## TMEM131, Transmembrane protein 131 in Homo sapiens

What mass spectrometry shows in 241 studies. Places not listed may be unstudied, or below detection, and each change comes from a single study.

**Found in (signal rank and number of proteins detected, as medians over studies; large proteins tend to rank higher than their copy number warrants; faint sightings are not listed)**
NCI-H292 cells [rank 1000 of 6000 (1 study)]
D283 Med cells [rank 1700 of 9600 (1 study)]
fibroblasts (Homo sapiens with Human betaherpesvirus 5) [rank 1800 of 6900 (1 study)]
placenta barrier model [rank 2200 of 7000 (1 study)]
TIG-3 cells [rank 2300 of 6700 (1 study)]
OV231 cells [rank 2500 of 7200 (1 study)]
NCI-H929 cells [rank 2800 of 8500 (1 study)]
PEO1 cells [rank 2400 of 6300 (1 study)]
MDA-MB-468 cells [rank 3300 of 11000 (1 study)]
A549 cells (Homo sapiens with Influenza A virus) [rank 3000 of 8600 (1 study)]
JJN-3 cells [rank 3100 of 8400 (1 study)]
SU.86.86 cells [rank 3100 of 7900 (1 study)]
foreskin fibroblasts [rank 3300 of 9000 (1 study)]
1321N1 cells [rank 3700 of 11000 (1 study)]
A673 cells [rank 2900 of 6300 (1 study)]
PANC-1 cells [rank 3300 of 8500 (2 studies, 1800 to 4900)]
K029A cells [rank 2900 of 6600 (1 study)]
SCaBER cells [rank 2700 of 5400 (1 study)]
LM2 cells [rank 3200 of 7400 (1 study)]
KYSE-270 cells [rank 3400 of 8300 (1 study)]
HT-1080 cells [rank 3400 of 8500 (2 studies, 3100 to 3800)]
fibroblasts (Homo sapiens with human cytomegalovirus) [rank 3100 of 6600 (1 study)]
SK-MEL-28 cells [rank 4000 of 11000 (1 study)]
H4 cells [rank 2800 of 5100 (1 study)]
proximal tubular epithelial cells [rank 3100 of 6400 (1 study)]
kidney tubular epithelial cells [rank 3800 of 9200 (1 study)]
iPSC-derived cardioids [rank 2700 of 4600 (1 study)]
DKFZ-BT66 cells [rank 3000 of 5700 (1 study)]
HFFF2 cells [rank 3300 of 6700 (1 study)]
pleura [rank 3000 of 5500 (1 study)]
HFFF2 cells (Homo sapiens with Human betaherpesvirus 5) [rank 3400 of 6800 (1 study)]
MRC-5 cells [rank 3200 of 5900 (1 study)]
MEL202 R625G-DEG cells [rank 3600 of 7900 (1 study)]
HEK293 cells [rank 3600 of 7600 (8 studies, middle half 3300 to 4200)]
ARPE-19 cells [rank 3800 of 8300 (1 study)]
HSMM-C3 cells [rank 2700 of 4100 (1 study)]
BT-549 cells [rank 3600 of 7500 (1 study)]
MRC-5 cells (Homo sapiens with Simian adenovirus Y25 with Severe acute respiratory syndrome coronavirus 2) [rank 3200 of 5900 (1 study)]
glioma stem cells [rank 3900 of 8500 (2 studies, 3700 to 4100)]
Flp-In T-REx 293 cells [rank 3900 of 8300 (1 study)]
THP-1 cells [rank 3000 of 5000 (2 studies, 1900 to 4100)]
dermal microvascular endothelial cells [rank 3500 of 6500 (1 study)]
bone marrow mesenchymal stem cells [rank 3600 of 7100 (1 study)]
N/TERT-1 keratinocytes [rank 3600 of 6900 (1 study)]
HFFF-TERT fibroblasts (Homo sapiens with Human betaherpesvirus 5) [rank 3600 of 7000 (2 studies, 3000 to 4300)]
iPSC-derived astrocytes (Homo sapiens with JC polyomavirus) [rank 3800 of 7600 (1 study)]
HFF-1 cells (Homo sapiens with Human betaherpesvirus 5) [rank 3100 of 5100 (1 study)]
KM12 cells [rank 3600 of 6700 (1 study)]
iPSC-derived cardiomyocytes [rank 4100 of 8600 (2 studies, 3700 to 4500)]
osteosarcoma cells [rank 3700 of 7100 (1 study)]
pancreatic cancer cells [rank 3400 of 5900 (2 studies, 1600 to 5200)]
hepatic stellate cells [rank 3600 of 6400 (1 study)]
CD4+ T cells [rank 3900 of 7700 (1 study)]
fibroblasts [rank 3900 of 7300 (3 studies, 2100 to 4500)]
induced pluripotent stem cells [rank 4000 of 7900 (6 studies, 3400 to 4800)]
prostate cancer cells [rank 4200 of 8400 (2 studies, 2400 to 5900)]
MDA-MB-231 cells [rank 4000 of 7700 (7 studies, 3100 to 5600)]
OVCAR-3 cells [rank 4300 of 8700 (2 studies, 3200 to 5400)]
hESC-derived organoids [rank 3900 of 7200 (1 study)]
embryoid bodies [rank 4500 of 9500 (1 study)]
A375 cells [rank 4100 of 8000 (3 studies, 3000 to 4200)]
Huh7 cells [rank 4000 of 7600 (5 studies, 3700 to 5600)]
TT cells [rank 4200 of 8100 (1 study)]
Huh7 cells (Homo sapiens with MERS coronavirus) [rank 3800 of 6900 (1 study)]
osteoblasts [rank 3900 of 7100 (1 study)]
fibroblasts (Homo sapiens with Murine respirovirus) [rank 4000 of 7300 (1 study)]
giant cell tumor of bone cells [rank 3900 of 7000 (1 study)]
MCF7 and T47D cells [rank 4100 of 7400 (1 study)]
T-ALL cells [rank 4100 of 7500 (1 study)]
Huh7 cells (Homo sapiens with Severe acute respiratory syndrome coronavirus 2) [rank 4200 of 7600 (1 study)]
induced neurons [rank 4300 of 8100 (2 studies, 3200 to 5400)]
mesenchymal stem cells [rank 3800 of 6300 (1 study)]
MIA PaCa-2 cells [rank 4100 of 7400 (2 studies, 3600 to 4700)]
MCF10A cells [rank 4200 of 7500 (2 studies, 3700 to 4700)]
HepG2 cells [rank 4300 of 8000 (8 studies, middle half 3100 to 4900)]
OVCAR-8 cells [rank 3900 of 6300 (2 studies, 3100 to 4600)]
HUVEC [rank 4500 of 8500 (3 studies, 4300 to 5700)]
BT-474 cells [rank 4300 of 7700 (2 studies, 3800 to 4800)]
DKFZ-BT40 cells [rank 3700 of 5600 (1 study)]
HCT116 cells [rank 4400 of 8300 (6 studies, 4100 to 6000)]
A549 cells (Homo sapiens with Simian adenovirus Y25 with Severe acute respiratory syndrome coronavirus 2) [rank 3900 of 6400 (1 study)]
MEG-01 cells [rank 4300 of 7400 (1 study)]
embryonic stem cells [rank 4700 of 9000 (3 studies, 3200 to 4900)]
urothelial cells [rank 4300 of 7500 (1 study)]
MCF7 cells [rank 4500 of 8000 (4 studies, 2700 to 5300)]
iPSC-derived astrocytes [rank 4100 of 6900 (3 studies, 3600 to 4600)]
PSN1 cells [rank 4700 of 8900 (1 study)]
A549 cells [rank 4500 of 8000 (7 studies, 3800 to 6400)]
urothelial cells (Homo sapiens with BK polyomavirus) [rank 4400 of 7500 (1 study)]
NCI-H1568 cells [rank 4300 of 7200 (1 study)]
HT-29 cells [rank 4700 of 8600 (2 studies, 4500 to 5000)]
HEK293T cells [rank 4600 of 8100 (8 studies, middle half 4100 to 5200)]
HL-60 cells [rank 3900 of 5700 (1 study)]
MM.1S cells [rank 4500 of 7600 (2 studies, 4200 to 4800)]
SW1463 cells [rank 4700 of 8600 (1 study)]
iPSC-derived macrophages [rank 4900 of 9100 (1 study)]
MDA-MB-231-LM2 cells [rank 3800 of 5600 (1 study)]
liver sinusoidal endothelial cells [rank 4200 of 6800 (1 study)]
GP2d cells [rank 4200 of 6700 (1 study)]
K562 cells [rank 4700 of 8200 (3 studies, 4500 to 5800)]
endothelial colony forming cells [rank 4700 of 8300 (1 study)]
NCI-H660 cells [rank 5000 of 9500 (1 study)]
HFF-1 cells [rank 4400 of 7200 (2 studies, 3600 to 5200)]
HCCLM3 cells [rank 4000 of 5800 (1 study)]
Ewing sarcoma cells [rank 4500 of 7300 (1 study)]
HFFF-TERT fibroblasts (Homo sapiens with human cytomegalovirus) [rank 4000 of 5800 (1 study)]
lentoid bodies [rank 4900 of 8700 (1 study)]
THP-1 macrophages [rank 4400 of 7100 (1 study)]
MM6 cells [rank 4100 of 5900 (1 study)]
glioblastoma cells [rank 4900 of 8700 (2 studies, 2900 to 7000)]
midbrain organoids [rank 4200 of 6300 (1 study)]
cholangiocytes [rank 4600 of 7500 (1 study)]
LS1034 cells [rank 4800 of 7900 (1 study)]
LS180 cells [rank 5600 of 11000 (1 study)]
Jurkat cells [rank 5000 of 8400 (3 studies, 4600 to 5300)]
OV81.2 cells [rank 4600 of 7200 (1 study)]
HMC3 cells [rank 4900 of 8100 (2 studies, 4100 to 5600)]
THP-1 macrophages (Homo sapiens with Vaccinia virus) [rank 4600 of 7200 (1 study)]
LNCaP cells [rank 5100 of 8800 (1 study)]
dermal fibroblasts [rank 4600 of 7100 (2 studies, 3400 to 5800)]
COR-L24 cells [rank 5000 of 8500 (1 study)]
LNCaP AI cells [rank 4500 of 6700 (1 study)]
renal proximal tubular epithelial cells (Homo sapiens with BK polyomavirus) [rank 4700 of 7500 (1 study)]
neural progenitor cells [rank 4700 of 7500 (2 studies, 4400 to 5100)]
PC-3 cells [rank 4700 of 7500 (5 studies, 1500 to 5400)]
SUM159PT cells [rank 4400 of 6400 (2 studies, 3900 to 4800)]
renal proximal tubular epithelial cells [rank 4700 of 7500 (1 study)]
skin tumor [rank 4400 of 6500 (1 study)]
SH-SY5Y cells [rank 5400 of 9400 (5 studies, 4500 to 5800)]
Merkel cell carcinoma xenograft tumor (Homo sapiens with Mus musculus) [rank 5700 of 11000 (1 study)]
cardiac organoids [rank 4500 of 6600 (1 study)]
SaOS-2 cells [rank 4600 of 7000 (1 study)]
Ishikawa cells [rank 4600 of 6800 (1 study)]
293T cells [rank 4900 of 7600 (1 study)]
293T cells (Homo sapiens with Severe acute respiratory syndrome coronavirus 2) [rank 4900 of 7600 (1 study)]
IMR-90 cells [rank 4900 of 7500 (1 study)]
WM239A cells [rank 4800 of 7200 (1 study)]
22Rv1 cells [rank 4800 of 7300 (1 study)]
A-498 cells [rank 4900 of 7400 (1 study)]
GSC456 glioblastoma stem cells [rank 4700 of 7000 (1 study)]
iPSC-derived dopaminergic neurons [rank 5300 of 8800 (1 study)]
OCI-Ly1 cells [rank 5100 of 7900 (1 study)]
HAP1 cells [rank 5000 of 7800 (4 studies, 2800 to 6500)]
cancer cell lines [rank 4900 of 7300 (1 study)]
cultured cancer cells [rank 5200 of 8300 (1 study)]
colon organoids [rank 4900 of 7500 (1 study)]
GAMG cells [rank 4900 of 7400 (1 study)]
Mast97 cells [rank 5400 of 8700 (1 study)]
SK-MEL-2 cells [rank 5200 of 8000 (1 study)]
hTERT RPE-1 cells [rank 4900 of 7100 (1 study)]
MAST109 cells [rank 5400 of 8700 (1 study)]
valve interstitial cells [rank 5100 of 7600 (1 study)]
colorectal tumor [rank 5400 of 8000 (2 studies, 3900 to 6800)]
medulloblastoma [rank 5500 of 8200 (1 study)]
iPSC-derived neural cells [rank 5500 of 8300 (1 study)]
KCNR cells [rank 5700 of 8700 (1 study)]
medulloblastoma tumor [rank 5500 of 8300 (1 study)]
U2OS cells [rank 5700 of 8700 (3 studies, 4300 to 6000)]
lung endothelial cells [rank 5600 of 8500 (1 study)]
aortic endothelial cells [rank 5700 of 8600 (1 study)]
LPS141 cells [rank 5600 of 8200 (1 study)]
cardiac endothelial cells [rank 5700 of 8400 (1 study)]
blood outgrowth endothelial cells [rank 5700 of 8300 (1 study)]
BT-20 cells [rank 5600 of 8100 (1 study)]
trophectoderm-like cells [rank 5800 of 8600 (1 study)]
brain endothelial cells [rank 5800 of 8500 (1 study)]
kidney endothelial cells [rank 5800 of 8500 (1 study)]
liver endothelial cells [rank 5900 of 8400 (1 study)]
lymphoma cell lines [rank 6300 of 9100 (1 study)]

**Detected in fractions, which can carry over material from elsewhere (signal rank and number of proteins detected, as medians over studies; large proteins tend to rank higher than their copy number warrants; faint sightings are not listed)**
foreskin fibroblasts, nucleus [rank 290 of 4500 (1 study)]
HEK293T cells, REEP5-positive ER membrane vesicles [rank 810 of 3700 (1 study)]
PC-3 cells, membranes [rank 1000 of 4600 (1 study)]

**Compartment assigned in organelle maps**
endoplasmic reticulum [U2OS cells, HEK293 cells, SGBS adipocytes, THP-1 cells, iNeurons]

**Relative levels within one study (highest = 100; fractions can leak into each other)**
SU.86.86 cells 100, KYSE-270 cells 83, TT cells 50, COR-L24 cells 35
fractions of HEK293T cells: REEP5-positive ER membrane vesicles 100, microsomes 13, whole 6
fractions of MDA-MB-231 cells: motile vesicles 100, large extracellular vesicles 48, blebbisomes 45, small extracellular vesicles 28

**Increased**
EBV infection (2 days) vs uninfected [primary B cells isolated from human peripheral blood and cultured]: 1.6-fold (n=3)
EBV infection (4 days) vs uninfected [primary B cells isolated from human peripheral blood and cultured]: 1.9-fold (n=3)
EBV infection (7 days) vs uninfected [primary B cells isolated from human peripheral blood and cultured]: 2.1-fold (n=3)
EBV infection (14 days) vs uninfected [primary B cells isolated from human peripheral blood and cultured]: 2.5-fold (n=3)
EBV infection (28 days) vs uninfected [primary B cells isolated from human peripheral blood and cultured]: 2.2-fold (n=3)
doxycycline-induced EWSR1-FLI1 knockdown vs untreated [human EW-22 Ewing sarcoma cells with doxycycline-inducible EWSR1-FLI1 shRNA]: 1.5-fold (n=3)
Httex1 72Q-GFP vs GFP alone [urea-soluble insoluble fraction of human HEK293 cells transfected with huntingtin exon 1 constructs]: 4.6-fold (n=3)
chronic heat stress 39 °C for 4 days vs 37 °C, wild type [human HEK293T cells]: 1.6-fold (n=3)
HCMV infection (72 h) vs mock, in wild-type cells [human HFF-1 foreskin fibroblasts]: 1.5-fold (n=4)
Ngn2-induced neurons (18 days) vs hiPSCs [human hiPSC-derived Ngn2-induced neurons vs human hiPSCs]: 2.5-fold (n=2)
iPSC 201B7 vs parental dermal fibroblasts [human induced pluripotent stem cells 201B7 vs human dermal fibroblasts HDF1388 in culture]: 2.3-fold (n=3)
passage 0 vs day 17 of differentiation [human induced pluripotent stem cells differentiated into keratinocytes in culture]: 1.8-fold (n=5)
day 3 of neuronal differentiation vs undifferentiated iPSCs [human KOLF2.1J iPSCs differentiated into neurons in culture]: 1.6-fold (n=5)
day 4 of differentiation vs day 0 iPSCs [human Ff-I01 iPSCs differentiated into hepatocyte-like cells in 2D culture]: 3-fold (n=2)
day 7 of differentiation vs day 0 iPSCs [human Ff-I01 iPSCs differentiated into hepatocyte-like cells in 2D culture]: 2.4-fold (n=3)
day 9 of differentiation vs day 0 iPSCs [human Ff-I01 iPSCs differentiated into hepatocyte-like cells in 2D culture]: 2.4-fold (n=3)
day 11 of differentiation vs day 0 iPSCs [human Ff-I01 iPSCs differentiated into hepatocyte-like cells in 2D culture]: 2.9-fold (n=3); this study has 3 more such comparisons
hydroxychloroquine vs water control [human MIA PaCa-2 pancreatic cancer cells]: quantified only in HCQ (n=3)
3 nM carfilzomib (16 h) vs DMSO [human OPM2 multiple myeloma cells]: 2-fold (n=3)
PC3 prostate cancer cells vs benign RWPE-1 cells, both in MEM [human PC3 prostate cancer cells vs human RWPE-1 benign prostate epithelial cells]: 2.4-fold (n=3)
palbociclib 6 days vs 2 days [human RPE1 cells arrested in G1 with palbociclib]: 1.6-fold (n=3)
Nutlin-3a (24 h) vs DMSO, in parental cells [human U2OS osteosarcoma cells]: 1.5-fold (n=10)
TBXT-inhibiting DARPin D4 vs control DARPin E3_5, both with non-targeting sgRNA [human UM-Chor1 chordoma cells expressing Cas9]: 1.8-fold (n=3)

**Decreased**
cortical organoids (IDMA medium) vs undifferentiated iPSCs [10-week cortical organoids differentiated from human induced pluripotent stem cells vs human induced pluripotent stem cells (UCLiOO017-A-1 line)]: quantified only in iPSC (n=3)
Torin vs DMSO [cultured human cells (FamC set)]: 1.4-fold (n=4)
BRG1 knockout after 8 months vs early time point [human HCT116 colorectal cancer cells]: 1.3-fold (n=2)
CB039 (24 h) vs DMSO [human HCT-116 colon cancer cells]: 2.3-fold (n=4)
hypoxia (1% O2, 1 week) vs normoxia (21% O2) [human HEK293 wild-type cells]: 1.8-fold (n=3)
NDUFA8 knockout vs wild type [human HEK293T cells]: 3.8-fold (n=3)
NDUFAF4 knockout vs wild type [human HEK293T cells]: 4.1-fold (n=3)
cysteine-free medium vs complete medium (24 h) [human HEK293T cells]: 1.9-fold (n=4)
H1N1 (MOI 5, 48 h) vs mock infection [human iPSC-derived (KOLF2.1J) neurons differentiated for 21 days]: 1.6-fold (n=3)
chronic BRAF-inhibitor resistant vs parental, both DMSO-treated [human K029A melanoma cells]: 1.4-fold (n=3)
day 59 duct-like organoids vs day 13 pancreatic progenitors [pancreatic cells differentiated in vitro from human embryonic stem cell line HUES8]: 1.4-fold (n=3)
acidic pH 6.4 vs pH 7.4, both in hypoxia [human SW1222 colorectal cancer cells]: 1.7-fold (n=3)

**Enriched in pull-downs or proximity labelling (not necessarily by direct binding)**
FLAG-AK2 pull-down vs empty vector pull-down, both SDA crosslinked in cells [anti-FLAG pull-downs from human 293 cells transfected with FLAG-AK2 vs anti-FLAG pull-downs from human 293 cells transfected with empty vector]: 4.3-fold (n=3)
HA-calnexin pull-down vs HA tag alone, mock-infected [anti-HA pull-downs from human A549 cells constitutively expressing HA-tagged proteins]: quantified only in CNX mock (n=4)
PLK1-3HA pull-down vs control pull-down [anti-HA pull-downs from human cultured cells arrested in mitosis with nocodazole and treated with BI-2536]: quantified only in PLK1-3HA (n=6)
PIH1D1 BioID vs EGFP BioID, with FBS [streptavidin pull-downs of BioID-labelled proteins from human Flp-In T-REx 293 cells]: quantified only in PIH1D1 FBS (n=3)
anti-Protrudin immunoprecipitation vs no-antibody control [immunoprecipitates from DSP-crosslinked human HCT116 cells]: quantified only in Protrudin IP (n=3)
Kir2.1 Δ314-315 mutant BioID vs transmembrane control BioID [BirA*-FLAG bait BioID streptavidin pull-downs from human Flp-In T-REx 293 cells]: quantified only in Kir2.1 mutant (n=3)
GPER1-APEX2 proximity labelling vs APEX2-NES control [streptavidin pull-downs of biotinylated proteins from human HEK293T cells transiently expressing APEX2 fusion proteins]: 3.9-fold (n=3)
GPER1-APEX2 with estradiol vs APEX2-NES control [streptavidin pull-downs of biotinylated proteins from human HEK293T cells transiently expressing APEX2 fusion proteins]: 4.4-fold (n=3)
EMC1-myc (Bpa variants) pull-down vs empty vector control [anti-myc pull-downs from human HEK293T cells]: 2.8-fold (n=4)
FLAG-STREP-Elongin-C/MYC-Elongin-B pull-down vs FLAG-STREP empty vector pull-down [anti-FLAG/STREP affinity purifications from human HEK293T cells]: quantified only in Elongin-C bait (n=3)
ER-tag anti-HA IP vs control-tag IP [human HEK293T cells expressing EMC3-mScarlet epitope-tag constructs]: quantified only in ER IP (n=3)
HILPDA-TurboID pull-down vs NES-TurboID pull-down [streptavidin pull-downs from human RCC4 clear cell renal carcinoma cells expressing TurboID fusions]: quantified only in HILPDA bait (n=2)

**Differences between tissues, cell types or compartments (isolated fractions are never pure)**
nuclear vs cytoplasmic fraction, mock-infected [Homo sapiens foreskin fibroblasts]: 15-fold higher (n=3)
microsomes vs cell lysate [human HEK293T cells expressing cleavable epitope-tagged REEP5]: 2.1-fold higher (n=3)
hepatic stellate cells vs hepatocytes [Homo sapiens]: 6.4-fold higher (n=3)
MoVes vs small EVs [extracellular vesicles from human MDA-MB-231 breast cancer cells]: 3.7-fold higher (n=3)

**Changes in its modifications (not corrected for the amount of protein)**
S1155 phosphorylation (Q92545): USP7 inhibitor (4 h) vs untreated [human retinal pigment epithelial cells]: 1.3-fold higher (n=2)
S1179 phosphorylation (Q92545): cisplatin for 24 h vs untreated, V5-CT45 cells [human OVCAR5 ovarian cancer cells]: 5-fold lower (n=4)
S1341 phosphorylation (Q92545): CT45 siRNA vs control siRNA, carboplatin [human 59M ovarian cancer cells]: quantified only in siCtrl carboplatin (n=4)
S1341 and/or S1342 and/or S1345 phosphorylation (Q92545): Humanin (200 nM, 12 h) vs untreated [patient-derived glioblastoma stem-like cells grown in culture]: 2.1-fold higher (n=3)
S1342 phosphorylation (Q92545): CT45 siRNA vs control siRNA, carboplatin [human 59M ovarian cancer cells]: quantified only in siCtrl carboplatin (n=4)
S1345 phosphorylation (Q92545): CT45 siRNA vs control siRNA, carboplatin [human 59M ovarian cancer cells]: quantified only in siCtrl carboplatin (n=4)
S1363 phosphorylation (Q92545): cisplatin for 24 h vs untreated, V5 control cells [human OVCAR5 ovarian cancer cells]: 2.3-fold lower (n=4)
S1363 phosphorylation (Q92545): vvDD-IL2 vaccinia virus infection vs mock [human PANC-1 pancreatic carcinoma cells]: 2.1-fold higher (n=4)
S1375 phosphorylation (Q92545): cisplatin for 24 h vs untreated, V5 control cells [human OVCAR5 ovarian cancer cells]: 3-fold lower (n=4)
S1375 phosphorylation (Q92545): cisplatin for 24 h vs untreated, V5-CT45 cells [human OVCAR5 ovarian cancer cells]: 2.6-fold lower (n=4)
S1375 phosphorylation (Q92545): vvDD-IL2 vaccinia virus infection vs mock [human PANC-1 pancreatic carcinoma cells]: 1.6-fold higher (n=4)
S1484 phosphorylation (Q92545): vvDD-IL2 vaccinia virus infection vs mock [human PANC-1 pancreatic carcinoma cells]: 2.5-fold higher (n=4)
S1513 phosphorylation (Q92545): vvDD-IL2 vaccinia virus infection vs mock [human PANC-1 pancreatic carcinoma cells]: 1.9-fold lower (n=4)
S1551 phosphorylation (Q92545): HBSS starvation (1 h) vs fed DMEM [human A549 cells]: 1.6-fold lower (n=6)
S1551 phosphorylation (Q92545): Salmonella infection for 2 h vs 30 min [human HCT116 cells]: 1.5-fold higher (n=3)
S1604 phosphorylation (Q92545): vvDD-IL2 vaccinia virus infection vs mock [human PANC-1 pancreatic carcinoma cells]: 1.3-fold higher (n=4)
S1619 phosphorylation (Q92545): 10% serum (10 min) vs untreated [human cardiac myocytes (HCM) in culture]: 2.6-fold higher (n=4)
S1619 phosphorylation (Q92545): cisplatin for 24 h vs untreated, V5-CT45 cells [human OVCAR5 ovarian cancer cells]: 1.7-fold lower (n=4)
S1649 phosphorylation (Q92545): Prostetin (250 nM, 1 h) vs DMSO, both stimulated with bFGF [human D425 medulloblastoma cells]: 1.4-fold lower (n=3)
S1649 phosphorylation (Q92545): cisplatin for 24 h vs untreated, V5-CT45 cells [human OVCAR5 ovarian cancer cells]: 8.9-fold lower (n=4)
S1649 phosphorylation (Q92545): vvDD-IL2 vaccinia virus infection vs mock [human PANC-1 pancreatic carcinoma cells]: 1.3-fold higher (n=4)
S1669 phosphorylation (Q92545): HBSS starvation (1 h) vs fed DMEM [human A549 cells]: 1.7-fold lower (n=6)
S1669 phosphorylation (Q92545): 30 min anti-IgM stimulation vs unstimulated, both with DMSO solvent [human BL-2 Burkitt lymphoma cells]: 2.3-fold higher (n=2)
S1863 phosphorylation (Q92545): 10% serum (10 min) vs untreated [human BT-474 cells]: 1.8-fold higher (n=4)
S1863 phosphorylation (Q92545): 10% serum (10 min) vs untreated [human cardiac myocytes (HCM) in culture]: 2.5-fold higher (n=4)
S1863 phosphorylation (Q92545): bFGF (50 ng/ml, 5 min) vs PBS, both with DMSO pretreatment [human D425 medulloblastoma cells]: 1.3-fold higher (n=3)
S1863 phosphorylation (Q92545): 10% serum (10 min) vs untreated [human DLD-1 cells]: 2.1-fold higher (n=4)
S1863 phosphorylation (Q92545): 10% serum (10 min) vs untreated [human HaCaT cells]: 1.8-fold higher (n=4)
S1863 phosphorylation (Q92545): 10% serum (10 min) vs untreated [human HepG2 cells]: 1.7-fold higher (n=4)
S1863 phosphorylation (Q92545): FGF4 (1 h) vs untreated [human MCF-7 breast cancer cells]: 3-fold higher (n=3)
S1863 phosphorylation (Q92545): MRTX1257 (24 h) vs DMSO [human MIA PaCa-2 pancreatic cancer cells]: 1.4-fold lower (n=4)
S1863 phosphorylation (Q92545): 10% serum (10 min) vs untreated [human ML-1 cells]: 3.1-fold higher (n=4)
S1863 phosphorylation (Q92545): DYRK1B-SFB overexpression (doxycycline, 36 h) vs DYRK1B control line [human RPE1 epithelial cells]: 2.6-fold higher (n=2)
S1863 phosphorylation (Q92545): SCF (8 min) vs untreated [human skin-derived mast cells cultured from skin]: 3-fold higher (n=3)
S1863 phosphorylation (Q92545): SCF (30 min) vs untreated [human skin-derived mast cells cultured from skin]: 3.4-fold higher (n=3)
S1863 phosphorylation (Q92545): SCF (8 min) vs untreated [human skin-derived mast cells cultured from foreskin tissue]: 3-fold higher (n=3)
S1863 phosphorylation (Q92545): SCF (30 min) vs untreated [human skin-derived mast cells cultured from foreskin tissue]: 3.4-fold higher (n=3)
S1863 phosphorylation (Q92545): 8 days vs 0 min of differentiation [human pluripotent stem cells differentiating into cerebral organoids]: 1.5-fold lower (n=4)
S1871 phosphorylation (Q92545): 10% serum (10 min) vs untreated [human DLD-1 cells]: 2.9-fold higher (n=4)
S1871 phosphorylation (Q92545): 10% serum (10 min) vs untreated [human HaCaT cells]: 2.7-fold higher (n=4)
S1871 phosphorylation (Q92545): glucagon vs vehicle [human hepatocellular carcinoma cells, phosphopeptide-enriched]: 2.8-fold higher (n=4)
S1871 phosphorylation (Q92545): 2 µM rosiglitazone vs solvent control [differentiated human SGBS adipocytes at day 12]: quantified only in solvent (n=4)
S1871 phosphorylation (Q92545): LB-100 (4 µM, 12 h) vs untreated [human SW-480 colorectal adenocarcinoma cells]: 1.6-fold higher (n=4)
S1875 phosphorylation (Q92545): 2 µM rosiglitazone vs solvent control [differentiated human SGBS adipocytes at day 12]: 1.7-fold lower (n=4)
S1875 phosphorylation (Q92545): differentiated adipocytes (solvent) vs preadipocytes [differentiated human SGBS adipocytes at day 12 vs human SGBS preadipocytes]: 2.4-fold lower (n=4)
T1550 phosphorylation (Q92545): 10% serum (10 min) vs untreated [human HaCaT cells]: 43-fold lower (n=4)
Y1489 phosphorylation (Q92545): 10% serum (10 min) vs untreated [human HaCaT cells]: 4-fold lower (n=4)